## NCKAP1 Nck-associated protein 1, Felis catus [A0ABI7Z1X5]

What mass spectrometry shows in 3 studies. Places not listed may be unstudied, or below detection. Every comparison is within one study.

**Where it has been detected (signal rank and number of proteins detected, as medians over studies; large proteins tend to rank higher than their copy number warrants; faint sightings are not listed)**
• brain	rank 440 of 1300 (1 study)
• renal cortex	rank 1500 of 2600 (1 study)
• renal medulla	rank 1500 of 2400 (1 study)
• oocytes	rank 2000 of 3200 (1 study)